== 5575372, Uncharacterized protein in Aedes aegypti ==

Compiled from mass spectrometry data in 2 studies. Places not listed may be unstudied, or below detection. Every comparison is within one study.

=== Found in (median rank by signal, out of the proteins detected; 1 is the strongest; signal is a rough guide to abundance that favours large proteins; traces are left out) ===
• midgut	rank 950 of 2900 (1 study)
• testis (Aedes aegypti with Wolbachia pipientis)	rank 1200 of 2400 (1 study)

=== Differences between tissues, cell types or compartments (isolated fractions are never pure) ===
• Aedes aegypti | early embryo vs testis | quantified only in testis (n=3)